**Pseudomonas aeruginosa YggU family protein (PA14_05120)**

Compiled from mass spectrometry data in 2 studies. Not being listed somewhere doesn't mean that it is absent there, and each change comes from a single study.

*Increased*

Pseudomonas aeruginosa UCBPP-PA14 cells in MOPS minimal medium; nutrient-replete growth vs 48 h nitrogen starvation: 6.3x (n=4)
Pseudomonas aeruginosa PA14 liquid cultures; 3 h vs 1 h of growth: 1.6x (n=4)
Pseudomonas aeruginosa PA14 liquid cultures; 6 h vs 1 h of growth: 1.6x (n=4)